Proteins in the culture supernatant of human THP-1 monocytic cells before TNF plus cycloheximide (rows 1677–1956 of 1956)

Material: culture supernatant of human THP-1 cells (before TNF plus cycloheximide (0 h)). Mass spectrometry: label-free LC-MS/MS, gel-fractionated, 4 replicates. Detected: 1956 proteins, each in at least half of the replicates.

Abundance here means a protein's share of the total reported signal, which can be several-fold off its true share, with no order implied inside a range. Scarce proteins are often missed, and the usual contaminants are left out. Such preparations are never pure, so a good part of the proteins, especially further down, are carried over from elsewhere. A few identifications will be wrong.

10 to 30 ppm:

| Gene | Annotated in |
| --- | --- |
| AAR2 |  |
| AARS2 | mitochondrion |
| ABRAXAS2 | cytoplasm and nucleus |
| ACTR10 | cytoplasm and cytoskeleton |
| ACYP2 |  |
| ADD1 | cytoplasm and cytoskeleton |
| ADGRE5 | cell membrane and secreted |
| AGFG1 | nucleus and cytoplasmic vesicle |
| ANKRD44 |  |
| ANPEP | cell membrane |
| AP1G1 | Golgi and cytoplasmic vesicle |
| AP3D1 | cytoplasm and Golgi |
| AP3S1 | Golgi and cytoplasmic vesicle membrane |
| ARHGEF1 | cytoplasm and membrane |
| ATP5PB | mitochondrion |
| ATP5PF | mitochondrion |
| BAG5 |  |
| BCLAF1 | cytoplasm and nucleus |
| BLOC1S2 | cytoplasm and cytoskeleton |
| BPIFB1 | secreted |
| CAMK1 | cytoplasm and nucleus |
| CCDC6 | cytoplasm and cytoskeleton |
| CDKN2C |  |
| CEP43 | cytoplasm and cytoskeleton |
| CHCHD3 | mitochondrion and cytoplasm |
| CHD4 | nucleus and cytoplasm |
| CKAP5 | cytoplasm and cytoskeleton |
| CLASP2 | cytoplasm and cytoskeleton |
| CLSTN3 | postsynaptic cell membrane and endoplasmic reticulum |
| CLUH | cytoplasm and cytoplasmic granule |
| CNN3 |  |
| CNP | membrane and melanosome |
| COMMD1 | nucleus and cytoplasm |
| CRK | cytoplasm and cell membrane |
| CSTF3 | nucleus |
| DDOST | endoplasmic reticulum |
| DDX5 | nucleus and nucleolus |
| DHX36 | nucleus and cytoplasm |
| DOCK8 | cytoplasm and cell membrane |
| DPYSL2 | cytoplasm and cytosol |
| EEA1 | cytoplasm and early endosome membrane |
| FANCI | nucleus and cytoplasm |
| FBP1 |  |
| FIP1L1 | nucleus |
| GFPT1 |  |
| GINS3 | nucleus and chromosome |
| GLYR1 | nucleus and chromosome |
| GNA13 | cell membrane and melanosome |
| GPS1 | cytoplasm and nucleus |
| H6PD | endoplasmic reticulum |
| HAL |  |
| HLA-H | cell membrane |
| HOMER3 | cytoplasm and postsynaptic density |
| IGF2BP1 | nucleus and cytoplasm |
| IGF2BP2 | nucleus and cytoplasm |
| IQGAP2 |  |
| ITGA5 | cell membrane and cell junction |
| LARS2 | mitochondrion |
| LNPEP | cell membrane and secreted |
| MAP2K2 | cytoplasm and membrane |
| MMS19 | nucleus and cytoplasm |
| MOV10 | cytoplasm and p-body |
| MRPS27 | cytoplasm and mitochondrion |
| NAA20 | cytoplasm and nucleus |
| NCAPD2 | nucleus and cytoplasm |
| NCF4 | cytoplasm and cytosol |
| NDUFS2 | mitochondrion |
| NDUFV2 | mitochondrion |
| NIFK | nucleus and nucleolus |
| NRP1 | secreted and mitochondrion |
| NSF | cytoplasm |
| NUDT4/NUDT4B | cytoplasm |
| NUDT9 | mitochondrion |
| OGFOD1 | cytoplasm and nucleus |
| PABPN1 | nucleus and cytoplasm |
| PBRM1 | nucleus |
| PDS5B | nucleus |
| PECAM1 | cell membrane and membrane raft |
| PHB1 | mitochondrion and nucleus |
| PIK3CD | cytoplasm |
| PITRM1 | mitochondrion |
| POLR1B | nucleus and nucleolus |
| POLR1F | nucleus and nucleolus |
| PPP1R2/PPP1R2B |  |
| PPP4R3A | cytoplasm and cytoskeleton |
| PRKAR1A | cell membrane |
| PSMD10 | cytoplasm and nucleus |
| PTGFRN | endoplasmic reticulum and Golgi |
| PTMS |  |
| PTPN23 | nucleus and cytoplasm |
| PTPRC | cell membrane and membrane raft |
| RANBP3 | cytoplasm and nucleus |
| RBM12 | nucleus |
| RCSD1 |  |
| RDX | cell membrane and cytoplasm |
| RER1 | Golgi |
| RFC4 | nucleus |
| RMDN1 | cytoplasm and cytoskeleton |
| RNF20 | nucleus |
| RPAP3 |  |
| RPP14 | nucleus and nucleolus |
| RPS11 | cytoplasm and nucleus |
| RPS19 | cytoplasm and nucleus |
| RRAGC/RRAGD | cytoplasm and nucleus |
| RTF2 | chromosome |
| SCFD1 | cytoplasm and endoplasmic reticulum |
| SERPINB10 | nucleus and cytoplasm |
| SKIC3 | cytoplasm and nucleus |
| SMAP1 | cell membrane |
| SPAG9 | cytoplasm and perinuclear region |
| SQOR | mitochondrion |
| SRP72 | cytoplasm and endoplasmic reticulum |
| STAU1 | cytoplasm and rough endoplasmic reticulum |
| STK10 | cell membrane |
| STK26/STK25 | cytoplasm and Golgi |
| STRN3 | cytoplasm and membrane |
| TAOK3 | cytoplasm and cell membrane |
| TCEAL3 | nucleus |
| TIA1 | nucleus and cytoplasm |
| TPMT | cytoplasm |
| TUBA1C | cytoplasm and cytoskeleton |
| TWF1 | cytoplasm and cytoskeleton |
| TXLNA |  |
| UBA5 | cytoplasm and nucleus |
| UBAP2L | nucleus and chromosome |
| UBQLN1 | cytoplasm and nucleus |
| UPF3B | nucleus and cytoplasm |
| WDR43 | nucleus and nucleolus |
| WIPF1 | cytoplasmic vesicle and cytoplasm |
| YARS1 | cytoplasm and nucleus |
| ZFR | nucleus and cytoplasm |

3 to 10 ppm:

| Gene | Annotated in |
| --- | --- |
| ACACA | cytoplasm and cytosol |
| ADAR | cytoplasm and nucleus |
| AHNAK | nucleus |
| ALDH16A1 |  |
| APAF1 | cytoplasm |
| APBB1IP | cell membrane and cell projection |
| APPL1 | early endosome membrane and nucleus |
| ATG7 | cytoplasm and preautophagosomal structure |
| ATXN2L | membrane and cytoplasm |
| CARS2 | mitochondrion |
| CD44 | cell membrane and cell projection |
| CDKN2AIP | nucleus and nucleoplasm |
| CLU | secreted and cytoplasm |
| CNOT1 | cytoplasm and p-body |
| CNOT11 | cytoplasm and nucleus |
| CPD | cell membrane |
| CPNE1 | nucleus and cytoplasm |
| CUL2 | nucleus |
| CUL4A |  |
| DDRGK1 | endoplasmic reticulum |
| DDX18 | nucleus and nucleolus |
| DNAJC21 | cytoplasm and nucleus |
| EIF4EBP2 | cytoplasm and nucleus |
| ELP1 | cytoplasm and nucleus |
| EVI2B | membrane |
| FAF1 | nucleus |
| FN3KRP |  |
| FXR1 | cytoplasm and cytoplasmic ribonucleoprotein granule |
| GALE |  |
| GCN1 | cytoplasm |
| GEMIN5 | nucleus and nucleoplasm |
| GIT2 |  |
| GMDS |  |
| GNA11/GNA14 | cell membrane and cytoplasm |
| GPN1 | cytoplasm and nucleus |
| GTF2F1 | nucleus |
| HERC4 | cytoplasm and cytosol |
| HIGD1A | mitochondrion |
| HTATSF1 | nucleus and chromosome |
| IBA57 | mitochondrion |
| INSR | cell membrane and late endosome |
| IPO8 | cytoplasm and nucleus |
| IRF2BP2 | cytoplasm and nucleus |
| IVL | cytoplasm |
| LARP1 | cytoplasm and cytoplasmic granule |
| MACF1 | cytoplasm and cytoskeleton |
| MCCC2 | mitochondrion |
| ME1 | cytoplasm |
| MIEN1 | cytoplasm and cytosol |
| MRGBP | nucleus |
| MRPS10 | mitochondrion |
| MYO18A | Golgi and cytoplasm |
| MZT2B/MZT2A | cytoplasm and cytoskeleton |
| NHLRC2 | cytoplasm and cytosol |
| NOL11 | nucleus and nucleolus |
| NOLC1 | nucleus and nucleolus |
| NOMO2/NOMO3/NOMO1 | endoplasmic reticulum |
| NT5C2 | cytoplasm and cytosol |
| NT5DC1 |  |
| NUP160 | nucleus and nuclear pore complex |
| NUP37 | chromosome and centromere |
| NUP50 | nucleus and nuclear pore complex |
| NUP93 | nucleus and nuclear pore complex |
| NXN | cytoplasm and cytosol |
| PAK2 | cytoplasm and nucleus |
| PHF5A | nucleus |
| PIK3R1 |  |
| PKN1 | cytoplasm and nucleus |
| PLAA | nucleus and cytoplasm |
| POLR2A | nucleus and cytoplasm |
| PPCDC |  |
| PPM1A | nucleus and cytoplasm |
| PPM1F |  |
| PPP4R2 | cytoplasm and cytoskeleton |
| PPP6R1 | cytoplasm |
| PRKAG1 |  |
| PRPF3 | nucleus |
| PSIP1 | nucleus |
| PSMD5 |  |
| PSMG1 | cytoplasm and endoplasmic reticulum |
| PTK7 | membrane and cell junction |
| PTPN1 | endoplasmic reticulum |
| RAB27A | membrane and melanosome |
| RAB3GAP2 | cytoplasm and endoplasmic reticulum |
| RAD21 | nucleus and chromosome |
| RIF1 | nucleus and chromosome |
| ROCK2 | cytoplasm and cell membrane |
| RPL35A | cytoplasm |
| RPN2 | endoplasmic reticulum |
| RPS16 | cytoplasm and nucleus |
| RTCB | nucleus and cytoplasm |
| SART3 | nucleus and nucleoplasm |
| SEPTIN9 | cytoplasm and cytoskeleton |
| SLK | cytoplasm |
| SMARCE1 | nucleus |
| SORT1 | Golgi and endosome membrane |
| SPR | cytoplasm |
| STAT1 | cytoplasm and nucleus |
| STK24 | cytoplasm and nucleus |
| STK4 | cytoplasm and nucleus |
| STXBP2 |  |
| SYMPK | cytoplasm and cytoskeleton |
| TDP2 | nucleus and pml body |
| TGOLN2 | cell membrane and Golgi |
| THOC7 | cytoplasm and nucleus |
| THRAP3 | nucleus and nucleoplasm |
| TRIM25 | cytoplasm and stress granule |
| TXNDC5 | endoplasmic reticulum |
| UBE2E2 |  |
| UBFD1 |  |
| UBL4A | cytoplasm and cytosol |
| UBR4 | cytoplasm and cytoskeleton |
| UFL1 | endoplasmic reticulum and cytoplasm |
| UGDH |  |
| UNC13D | cytoplasm and membrane |
| UQCRB | mitochondrion |
| USP39 | nucleus |
| USP48 | cytoplasm and nucleus |
| VIRMA | nucleus and nucleoplasm |
| WDHD1 | nucleus and nucleoplasm |
| WDR89 |  |
| WTAP | nucleus and nucleoplasm |

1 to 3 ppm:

| Symbol | Annotated in |
| --- | --- |
| ASPSCR1 | endomembrane system and endoplasmic reticulum |
| ATP2B1 | cell membrane and basolateral cell membrane |
| CRNN | cytoplasm |
| DEF6 | cytoplasm and cell membrane |
| DHX8 | nucleus |
| EPS15L1 | cell membrane and nucleus |
| EXOC4 | midbody and midbody ring |
| FOCAD | cell junction and focal adhesion |
| GAN | cytoplasm and cytoskeleton |
| GIGYF2 |  |
| GPD1L | cytoplasm |
| HAGH | mitochondrion and cytoplasm |
| HK2 | mitochondrion and cytoplasm |
| HMGN5 | nucleus |
| LRP1 | cell membrane and membrane |
| MAD2L1 | nucleus and chromosome |
| MAP1S | nucleus and cytoplasm |
| MMAB | mitochondrion |
| OXSR1 | cytoplasm |
| PIK3CB | cytoplasm and nucleus |
| PLCG1 | cell projection and lamellipodium |
| PPP2R5D | cytoplasm and nucleus |
| SF3A3 | nucleus |
| SRP68 | cytoplasm and nucleus |
| VPS33A | cytoplasmic vesicle and late endosome membrane |

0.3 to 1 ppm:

| Symbol | Annotated in |
| --- | --- |
| BPIFA1 | secreted |
| PNN | nucleus and cell junction |